**Rattus norvegicus Ubr2, E3 ubiquitin-protein ligase**

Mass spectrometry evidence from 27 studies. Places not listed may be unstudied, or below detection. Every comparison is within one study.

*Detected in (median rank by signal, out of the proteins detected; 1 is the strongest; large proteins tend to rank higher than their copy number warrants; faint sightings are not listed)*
- RCS cells  rank 1100 of 3400 (1 study)
- heart primordium  rank 1800 of 7200 (1 study)
- prostate  rank 1400 of 3900 (1 study)
- primitive heart tube  rank 2000 of 7100 (1 study)
- oligodendrocyte precursor cells  rank 1500 of 3400 (1 study)
- cardiomyocytes  rank 2200 of 5500 (1 study)
- neurointermediate lobe of pituitary  rank 2600 of 7400 (2 studies, 1900 to 3300)
- frontal cortex  rank 2500 of 6700 (1 study)
- liver  rank 2100 of 4100 (3 studies, 1600 to 2800)
- submandibular gland  rank 2300 of 4700 (1 study)
- heart  rank 3000 of 6700 (1 study)
- INS-1E cells  rank 3700 of 10000 (1 study)
- heart left ventricle  rank 2200 of 3400 (1 study)
- hippocampus  rank 3400 of 7300 (2 studies, 3300 to 3600)
- Sertoli cells  rank 2700 of 4400 (1 study)
- astrocytes  rank 2500 of 3700 (1 study)
- spermatocytes  rank 2800 of 4300 (1 study)
- NR8383 cells  rank 3400 of 6000 (1 study)
- spinal cord  rank 3600 of 6700 (2 studies, 2300 to 4900)
- left atrium  rank 3400 of 5600 (1 study)
- testis  rank 3600 of 5600 (1 study)
- kidney  rank 4300 of 7600 (2 studies, 4200 to 4300)
- right atrium  rank 3700 of 5700 (1 study)
- right ventricle  rank 3700 of 5300 (1 study)
- bone marrow mesenchymal stromal cells  rank 4700 of 7300 (1 study)

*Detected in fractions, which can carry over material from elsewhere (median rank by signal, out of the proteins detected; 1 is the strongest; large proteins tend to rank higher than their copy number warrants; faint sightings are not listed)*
- L6 myoblasts, membranes  rank 1500 of 6200 (1 study)
- INS-1E cells, cytoplasm  rank 1900 of 6800 (1 study)

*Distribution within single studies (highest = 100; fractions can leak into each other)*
- fractions of INS-1E cells: cytoplasm 100, whole 43, nucleus 10, membranes 5

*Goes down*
- rat RCS chondrosarcoma cells; Torin1 vs untreated, wild type: 1.5x (n=4)

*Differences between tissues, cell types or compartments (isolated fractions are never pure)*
- Rattus norvegicus INS-1E cells; cytoplasm vs total lysate: 1.8x higher (n=3)
- Rattus norvegicus INS-1E cells; membrane fraction vs total lysate: 9.7x lower (n=3)
- Rattus norvegicus INS-1E cells; nucleus vs total lysate: 4.5x lower (n=3)